## zgc:101614 (Guanine nucleotide-binding protein (G protein), beta polypeptide 4b) in Danio rerio

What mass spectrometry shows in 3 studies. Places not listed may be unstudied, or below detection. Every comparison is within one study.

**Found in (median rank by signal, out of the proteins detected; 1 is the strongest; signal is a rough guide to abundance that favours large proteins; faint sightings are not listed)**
* ventricle; #2200 of 5000 (1 study)
* atrium; #2200 of 5300 (1 study)
* larva; #3100 of 6000 (1 study)
* embryo; #3600 of 7700 (1 study)